**GATD3A (Glutamine amidotransferase class 1 domain containing 3), Sus scrofa**

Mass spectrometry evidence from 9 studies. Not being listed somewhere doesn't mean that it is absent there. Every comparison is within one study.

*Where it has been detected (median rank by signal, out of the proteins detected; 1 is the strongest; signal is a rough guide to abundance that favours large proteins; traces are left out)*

* liver: no. 320 of 5600 (1 study)
* jejunum: no. 270 of 3500 (1 study)
* kidney: no. 290 of 3300 (1 study)
* glomerulus: no. 220 of 1400 (1 study)
* sperm: no. 260 of 1700 (1 study)
* lung: no. 480 of 4600 (1 study)
* stomach fundus: no. 410 of 2400 (1 study)
* endometrium: no. 680 of 5100 (1 study)
* duodenum: no. 600 of 3500 (1 study)
* stomach pylorus: no. 590 of 3000 (1 study)
* cecum: no. 760 of 3500 (1 study)
* ileum: no. 830 of 3300 (1 study)
* sperm: no. 690 of 1800 (1 study)
* distal colon: no. 960 of 3200 (1 study)
* artery: no. 820 of 2100 (1 study)
* proximal colon: no. 1300 of 3500 (1 study)